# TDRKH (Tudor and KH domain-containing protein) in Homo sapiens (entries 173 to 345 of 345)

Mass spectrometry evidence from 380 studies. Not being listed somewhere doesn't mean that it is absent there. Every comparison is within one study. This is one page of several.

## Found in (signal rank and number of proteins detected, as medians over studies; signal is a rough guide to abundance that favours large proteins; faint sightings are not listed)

  U1 cells (Homo sapiens with Human immunodeficiency virus 1)	rank 4200 of 6400 (1 study)
  HEL92.1.7 cells	rank 4000 of 5800 (1 study)
  SEM cells	rank 4700 of 8100 (1 study)
  valve interstitial cells	rank 4500 of 7600 (1 study)
  LP-1 cells	rank 4700 of 8100 (1 study)
  GAMG cells	rank 4300 of 6600 (1 study)
  kidney endothelial cells	rank 4800 of 8500 (1 study)
  lung	rank 5200 of 9800 (2 studies, 3300 to 7100)
  HepG2 cells	rank 4700 of 7800 (10 studies, middle half 3300 to 5000)
  Merkel cell carcinoma xenograft tumor (Homo sapiens with Mus musculus)	rank 5500 of 11000 (1 study)
  induced neurons	rank 4600 of 7600 (3 studies, 2900 to 5500)
  1321N1 cells	rank 5500 of 11000 (1 study)
  iPSC-derived microglia	rank 4300 of 6500 (1 study)
  A375 cells	rank 4800 of 8000 (2 studies, 4200 to 5400)
  SW1990 cells	rank 4500 of 7000 (1 study)
  U2OS cells	rank 5100 of 9000 (2 studies, 3500 to 6600)
  cardiac organoids	rank 4400 of 6600 (1 study)
  glioma stem cells	rank 5000 of 8500 (2 studies, 4500 to 5400)
  ovarian tumor	rank 4600 of 7300 (1 study)
  jejunal mucosa	rank 4300 of 6400 (1 study)
  SW1463 cells	rank 5000 of 8600 (1 study)
  H460 cells	rank 4400 of 6500 (1 study)
  PSN1 cells	rank 5200 of 8900 (1 study)
  cardiac endothelial cells	rank 5000 of 8400 (1 study)
  placenta barrier model	rank 4600 of 7000 (1 study)
  Huh7 cells (Homo sapiens with MERS coronavirus)	rank 4600 of 6900 (1 study)
  iPSC-derived dopaminergic neurons	rank 5200 of 8800 (1 study)
  Huh7 cells	rank 5000 of 7900 (6 studies, 4100 to 5700)
  A549-hACE2 cells (Homo sapiens with Severe acute respiratory syndrome coronavirus 2)	rank 4600 of 6700 (1 study)
  A549-hACE2 cells	rank 4600 of 6700 (1 study)
  iPSC-derived retinal pigment epithelium	rank 4900 of 7600 (1 study)
  breast tumor	rank 4600 of 6700 (1 study)
  iPSC-derived endothelial cells	rank 4600 of 6700 (1 study)
  gastric cancer cell lines	rank 4900 of 7500 (1 study)
  MV4-11 cells	rank 5200 of 8400 (2 studies, 4300 to 6100)
  lung endothelial cells	rank 5200 of 8500 (1 study)
  QBI-293 cells	rank 4800 of 7000 (1 study)
  EBC-1 cells	rank 4800 of 7100 (1 study)
  foreskin fibroblasts	rank 4900 of 7200 (1 study)
  mammary xenograft tumor (Homo sapiens with Mus musculus)	rank 5200 of 8100 (1 study)
  brain endothelial cells	rank 5300 of 8500 (1 study)
  aortic endothelial cells	rank 5400 of 8600 (1 study)
  HMy2.C1R cells	rank 5100 of 7700 (1 study)
  renal proximal tubular epithelial cells	rank 5100 of 7500 (1 study)
  DLD-1 cells	rank 5500 of 8900 (3 studies, 4500 to 5600)
  renal proximal tubular epithelial cells (Homo sapiens with BK polyomavirus)	rank 5100 of 7500 (1 study)
  liver endothelial cells	rank 5500 of 8400 (1 study)
  HEK293 Flp-In cells	rank 5500 of 8400 (1 study)
  MCF10A cells	rank 5100 of 7300 (3 studies, 3700 to 5500)
  LPS141 cells	rank 5600 of 8200 (1 study)
  HUVEC	rank 5800 of 8500 (1 study)
  mobilized peripheral blood CD34+ cells	rank 5700 of 8300 (1 study)
  kidney tubular epithelial cells	rank 6100 of 9200 (1 study)
  HaCaT cells	rank 6000 of 9000 (2 studies, 5800 to 6200)
  HT-29 cells	rank 6200 of 9100 (3 studies, 3700 to 6300)
  colorectal tumor	rank 6800 of 10000 (1 study)

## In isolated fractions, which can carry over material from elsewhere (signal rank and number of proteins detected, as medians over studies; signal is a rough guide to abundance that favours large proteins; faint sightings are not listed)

  SH-SY5Y cells, mitochondria	rank 240 of 3000 (1 study)
  HEK293T cells, mitochondria	rank 690 of 2900 (1 study)
  IMR-5 cells, plasma membrane	rank 880 of 4500 (1 study)
  HEK293 cells, mitochondria	rank 720 of 2900 (3 studies, 450 to 1300)
  neuroblastoma xenograft, plasma membrane	rank 1100 of 4300 (1 study)
  PC-3 cells, membranes	rank 1200 of 4600 (1 study)

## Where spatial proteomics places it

  mitochondrion	NCI-H1568 cells, NCI-H1975 cells, NCI-H2009 cells, NCI-H727 cells, Flp-In 293 cells, U2OS cells, HEK293 cells, THP-1 cells, iNeurons, A549 cells
  mitochondrial membrane	HCC827 cells, MCF7 cells, U251 cells

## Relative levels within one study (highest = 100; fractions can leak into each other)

  prostate cancer cell lines 100, endometrium cancer cell lines 72, biliary tract cancer cell lines 67, lung cancer cell lines 60, down to soft tissue cancer cell lines 31
  HCC70 cells 100, MCF7 cells 96, HCC1569 cells 75, HCC1954 cells 56, down to HCC1937 cells 37
  MCF7 cells 100, T47D cells 70, HCC1143 cells 63, HCC1419 cells 60, down to CAL-51 cells 36
  HCC1599 cells 100, HCC2157 cells 86, MDA-MB-468 cells 58, MDA-MB-453 cells 55, down to HCC1937 cells 40
  induced pluripotent stem cells 100, embryoid bodies 75, foreskin fibroblasts 29
  induced pluripotent stem cells 100, HT-29 cells 69, RKO cells 29
  DND-41 cells 100, COG-LL-317 cells 97, P12-ICHIKAWA cells 92, MOLT-3 cells 92, down to REH cells 21
  KYSE-270 cells 100, TT cells 89, COR-L24 cells 79, SU.86.86 cells 37
  HEK293T cells 100, Jurkat cells 51, SK-N-AS cells 19, CAL-33 cells 8
  HEK293T cells 100, U2OS cells 29, HCT116 cells 23, RPE1 cells 21
  SNU-182 cells 100, HuH-1 cells 98, HuH-6 cells 78, PLC/PRF/5 cells 76, down to Huh7 cells 21
  MCF7 cells 100, NCI-H2030 cells 80, NCI-H1975 cells 68, Jurkat cells 59, down to SK-MEL-147 cells 10
  MIA PaCa-2 cells 100, PANC-1 cells 89, SW1990 cells 41, Panc 10.05 cells 16, down to HPAC cells 11
  SNU-182 cells 100, HuH-1 cells 99, Huh-6 cells 78, PLC/PRF/5 cells 76, down to Huh7 cells 21
  fractions of HEK293T cells: REEP5-positive ER membrane vesicles 100, whole 53, microsomes 37
  fractions of HEK293T cells: whole 100, SEC61b-positive ER membrane vesicles 46, microsomes 39
  fractions of MDA-MB-231 cells: motile vesicles 100, blebbisomes 69, large extracellular vesicles 19

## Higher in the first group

  BRAF-inhibitor-resistant A375R vs parental A375, both DMSO-treated — BRAF-inhibitor-resistant human A375R melanoma cells selected with PLX4032 vs human A375 melanoma cells — 2.8× (n=4)
  gefitinib (48 h) vs untreated, both with BCL6 siRNA — human A431 epidermoid carcinoma cells — 1.3× (n=3)
  covalent PIN1 inhibitor CL71 vs DMSO — cultured human cells — 1.4× (n=2)
  5 µM FRB44 vs untreated — patient-derived GNS166 glioma stem cells cultured as adherent neural stem cell cultures — 1.6× (n=4)
  5 µM FRB56 vs untreated — patient-derived GNS166 glioma stem cells cultured as adherent neural stem cell cultures — 2.2× (n=4)
  MFN2-FLAG re-expression vs MFN2 knockout — human HEK293 cells — 1.8× (n=5)
  14 days on 3D PDMS scaffolds vs day 0 — CD34-positive hematopoietic stem cells from mobilized peripheral blood of healthy donors, expanded in vitro — 1.8× (n=4)
  venetoclax-azacitidine resistant subline vs parental — human HL-60 acute myeloid leukemia cells — quantified only in resistant (n=4)
  RSL3 vs vehicle (DMSO) — human HT-1080 fibrosarcoma cells — 1.3× (n=3)
  day 8 vs day 0 of neuronal differentiation — H9 human embryonic stem cells differentiating into induced neurons by NGN2 induction — 1.4× (n=2)
  day 10 vs day 0 of neuronal differentiation — H9 human embryonic stem cells differentiating into induced neurons by NGN2 induction — 1.5× (n=2)
  day 12 vs day 0 of neuronal differentiation — H9 human embryonic stem cells differentiating into induced neurons by NGN2 induction — 1.6× (n=2)
  9 days of differentiation vs undifferentiated iPSCs — human iPSC-derived NGN2-induced glial-free excitatory neurons (igNeurons) differentiated from iPSCs — 1.9× (n=3)
  iPSC 201B7 vs parental dermal fibroblasts — human induced pluripotent stem cells 201B7 vs human dermal fibroblasts HDF1388 in culture — 6.1× (n=3)
  day 3 vs day 0 of doxycycline-induced NGN3 differentiation — human NGN3-inducible iPSC-derived neurons (NGN3m line) differentiated in culture — 1.8× (n=3)
  day 5 vs day 0 of doxycycline-induced NGN3 differentiation — human NGN3-inducible iPSC-derived neurons (NGN3m line) differentiated in culture — 2.8× (n=3)
  day 5 vs day 3 of doxycycline-induced NGN3 differentiation — human NGN3-inducible iPSC-derived neurons (NGN3m line) differentiated in culture — 1.5× (n=3)
  PMA vs untreated, in SNORD91A-inactivated cells — human K562 cells with SNORD91A gene inactivated — 1.8× (n=4)
  hepatocellular carcinoma tumor vs adjacent non-tumor tissue — liver tissue from patients with hepatocellular carcinoma — 2.8× (n=124)
  FGF2 (24 h) vs control — human MCF-7 breast cancer cells — 2.3× (n=3)
  FGF4 (24 h) vs control — human MCF-7 breast cancer cells — 1.8× (n=3)
  co-culture with neural progenitor cells vs spheroids alone — human MCF-7 breast cancer cells FACS-sorted from 3D spheroids — 1.6× (n=4)
  YKL-06-102 (24 h) vs DMSO — human MM.1S multiple myeloma cells — 1.3× (n=2)
  RMC-7977 (168 h) vs DMSO — human PANC-1 pancreatic cancer cells — 1.6× (n=3)
  5 uM brequinar (24 h) vs DMSO — human PaTu-8988T pancreatic cancer cells — 1.5× (n=3)
  day 3 vs day 0 of neuronal induction, 2D culture — human ReNcell neural stem cells differentiated into neurons — 1.8× (n=2)
  day 8 vs day 0 of neuronal induction, 2D culture — human ReNcell neural stem cells differentiated into neurons — 1.8× (n=2)
  day 18 vs day 0 of neuronal induction, 2D culture — human ReNcell neural stem cells differentiated into neurons — 2.3× (n=2)
  CTCF degradation by IAA (24 h) vs untreated — human SEM B-cell acute lymphoblastic leukemia cells carrying an auxin-inducible degron on CTCF — 1.5× (n=3)
  CTCF degradation by IAA (48 h) vs untreated — human SEM B-cell acute lymphoblastic leukemia cells carrying an auxin-inducible degron on CTCF — 1.7× (n=3)
  retinoic acid (7 days) vs vehicle — human SH-SY5Y neuroblastoma cells — 1.7× (n=3)
  differentiated vs undifferentiated, wild type — human SH-SY5Y neuroblastoma cells — 1.7× (n=3)
  retinoic acid in 10% FBS for 6 days vs undifferentiated — human SH-SY5Y neuroblastoma cells — 2.3× (n=3)
  retinoic acid then retinoic acid plus TPA in 10% FBS for 6 days vs undifferentiated — human SH-SY5Y neuroblastoma cells — 1.5× (n=3)
  differentiation for 10 days vs undifferentiated, wild type — human SH-SY5Y neuroblastoma cells — 1.6× (n=3)
  MPP8 knockout vs non-targeting control — human SK-N-BE2 neuroblastoma cells expressing Cas9 — 1.7× (n=3)
  500 nM decitabine vs untreated — human SKOV3-IP1 ovarian cancer cells — 2.5× (n=3)
  DOT1L inhibitor plus EZH2 inhibitor vs DMSO — human SU-DHL-6 diffuse large B cell lymphoma cells — 2.3× (n=4)
  Sertoli cell only syndrome vs obstructive azoospermia with normal spermatogenesis — formalin-fixed paraffin-embedded testis biopsies from men with azoospermia — 1.9× (n=9)
  PMA-differentiated M0 macrophages vs undifferentiated THP-1 monocytes — PMA-differentiated human THP-1 macrophages vs human THP-1 cells — 1.8× (n=3)
  DON plus prostratin vs untreated — human U1 promonocytic cells latently infected with HIV-1 — 1.4× (n=3)

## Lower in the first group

  2-cell embryo vs germinal vesicle oocyte — human oocytes and preimplantation embryos from clinically discarded material — 210× (n=2)
  CR-1-31-B (10 nM, 36 h) vs DMSO — BRAF-inhibitor-resistant human A375R melanoma cells selected with PLX4032 — 1.9× (n=4)
  EBV infection (4 days) vs uninfected — primary B cells isolated from human peripheral blood and cultured — 1.5× (n=3)
  EBV infection (7 days) vs uninfected — primary B cells isolated from human peripheral blood and cultured — 1.5× (n=3)
  EBV infection (14 days) vs uninfected — primary B cells isolated from human peripheral blood and cultured — 1.9× (n=3)
  EBV infection (28 days) vs uninfected — primary B cells isolated from human peripheral blood and cultured — 1.8× (n=3)
  cortical organoids (BrainPhys medium) vs undifferentiated iPSCs — 10-week cortical organoids differentiated from human induced pluripotent stem cells vs human induced pluripotent stem cells (UCLiOO017-A-1 line) — 1.7× (n=3)
  embryoid bodies vs iPSCs — embryoid bodies differentiated from human hi12 iPSCs vs human hi12 induced pluripotent stem cells — 1.4× (n=3)
  embryoid body differentiation vs undifferentiated stem cells — embryoid bodies differentiated from human HS980 embryonic stem cells vs human HS980 embryonic stem cells — 1.4× (n=3)
  MFN2 knockout vs wild type — human HEK293 cells — 2.2× (n=5)
  10 µM DUBTAC A1 (48 h) vs DMSO — human Huh7 cells — 1.6× (n=3)
  induced hepatocytes vs iPSCs, both control — induced hepatocytes differentiated from human iPSCs in culture vs human induced pluripotent stem cells — 1.6× (n=5)
  day 17 of differentiation vs day 0 — human induced pluripotent stem cells differentiated into keratinocytes in culture — 2.5× (n=5)
  day 4 of differentiation vs day 0 iPSCs — human Ff-I01 iPSCs differentiated into hepatocyte-like cells in 2D culture — 1.9× (n=2)
  day 9 of differentiation vs day 0 iPSCs — human Ff-I01 iPSCs differentiated into hepatocyte-like cells in 2D culture — 1.6× (n=3)
  day 11 of differentiation vs day 0 iPSCs — human Ff-I01 iPSCs differentiated into hepatocyte-like cells in 2D culture — 1.9× (n=3)
  apical-out suspension culture vs Matrigel culture, both in differentiation medium for 6 days — human jejunal enteroids derived from adult stem cells — 1.9× (n=4)
  RNF19B activation vs non-targeting control, both after CTL019 CAR-T cells — human JeKo-1 mantle cell lymphoma cells with CRISPR activation — 1.8× (n=3)
  erdafitinib-resistant vs parental — human JMSU1 bladder cancer cells — 1.6× (n=3)
  CDS2 knockout vs control sgRNA — human K562 leukemia cells — 2.1× (n=4)
  imatinib-resistant ImR vs parental K562, both drug-free — human K562 chronic myeloid leukemia cells and their imatinib-resistant derivative ImR — 1.3× (n=4)
  squamous cell carcinoma vs adenocarcinoma — early-stage non-small cell lung cancer tumours — 1.6× (n=32)
  squamous cell carcinoma vs adenocarcinoma — primary non-small cell lung tumours from patients — 3.5× (n=24)
  TGF-β1 vs untreated — human LX-2 hepatic stellate cell line lysates — 1.5× (n=6)
  long-term estrogen-deprived (LTED) vs parental, both serum-starved and unstimulated — human MCF7 breast cancer cells — 1.6× (n=3)
  10 µM TBBPA vs DMSO (8 days) — in vitro differentiated human SGBS adipocytes — 1.6× (n=4)

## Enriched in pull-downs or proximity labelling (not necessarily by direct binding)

  FLAG-SPSB1 pull-down vs empty vector pull-down — anti-FLAG pull-downs from human 293FT cells — quantified only in SPSB1 bait (n=4)
  TOM20-miniTurbo BioID vs CPT1A-miniTurbo BioID control — streptavidin pull-downs of biotinylated proteins from human HCT116 cells expressing endogenous miniTurbo fusions — 3.5× (n=2)
  GTPBP8 S124A-BirA* vs mitochondrial targeting sequence-BirA* control — streptavidin pull-downs of biotinylated proteins from mitochondria of human HEK293 Flp-In T-REx cells expressing BirA* fusions — 2.5× (n=3)
  FLAG-TOM20 pull-down vs control pull-down — anti-FLAG pull-downs of mitochondria from human HEK293 Flp-In T-REx cells — 5.1× (n=4)
  GlcNAz labeling vs no GlcNAz — GlcNAz click-chemistry pull-downs from human HEK293T cells — 11× (n=3)
  active ARL5A (Q70L) bait vs BioID2 alone — NeutrAvidin pull-downs of biotinylated proteins from human HEK293T cells expressing mitochondria-targeted BioID2 fusions — 2.6× (n=3)
  active ARL5B (Q70L) bait vs BioID2 alone — NeutrAvidin pull-downs of biotinylated proteins from human HEK293T cells expressing mitochondria-targeted BioID2 fusions — 3.1× (n=3)
  TOMM22-FLAG pull-down vs empty vector pull-down, both after tBu-PhoX crosslinking — anti-FLAG pull-downs from mitochondria of human HEK293T cells — 43× (n=5)
  AFG3L2-His pull-down vs cells without His-tagged bait — anti-His pull-downs from human HEK293T Flp-In T-REx cells after DSP cross-linking and digitonin lysis — 2.9× (n=4)
  APEX2-ULK1-K46I vs APEX2 alone, both tethered to mitochondria — APEX2 proximity-labelling streptavidin pull-downs from human U2OS Flp-In T-REx cells expressing mitochondria-anchored FRB-FIS1 — 5.9× (n=3)

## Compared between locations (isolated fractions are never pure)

  cancer-associated fibroblasts vs cancer cell lines — Homo sapiens — 6.3× lower (n=3)
  membrane/organelle fraction vs cytosol, resting cells — Homo sapiens CD4+ T cells — 4.3× higher (n=3)
  fibroblasts vs iPSCs — Homo sapiens — 3.4× lower (n=3)
  microsomes vs cell lysate — human HEK293T cells expressing cleavable epitope-tagged SEC61b — 2.2× lower (n=3)
  HepG2 cells vs PH5CH hepatocytes — Homo sapiens — 2× lower (n=3)
  HT-29 cells vs iPSCs — Homo sapiens — 1.4× lower (n=3)
  HUVECs vs iPSCs — Homo sapiens — 2.9× lower (n=3)
  MoVes vs small EVs — extracellular vesicles from human MDA-MB-231 breast cancer cells — quantified only in MoVes (n=3)
  RKO cells vs iPSCs — Homo sapiens — 3.4× lower (n=3)

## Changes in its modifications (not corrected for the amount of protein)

  S266 phosphorylation (Q9Y2W6): vvDD-IL2 vaccinia virus infection vs mock — human PANC-1 pancreatic carcinoma cells — 1.5× higher (n=4)
  S270 phosphorylation (Q9Y2W6): vvDD-IL2 vaccinia virus infection vs mock — human PANC-1 pancreatic carcinoma cells — 1.6× higher (n=4)
  S278 phosphorylation (Q9Y2W6): HBSS starvation (1 h) vs fed DMEM — human A549 cells — 1.7× lower (n=6)
  T252 phosphorylation (Q9Y2W6): 30 min anti-IgM stimulation vs unstimulated, both with DMSO solvent — human BL-2 Burkitt lymphoma cells — 1.4× higher (n=2)
  T252 phosphorylation (Q9Y2W6): SCF (30 min) vs untreated — human skin-derived mast cells cultured from skin — quantified only in SCF 30 min (n=3)
  T252 phosphorylation (Q9Y2W6): SCF (30 min) vs untreated — human skin-derived mast cells cultured from foreskin tissue — quantified only in SCF 30 min (n=3)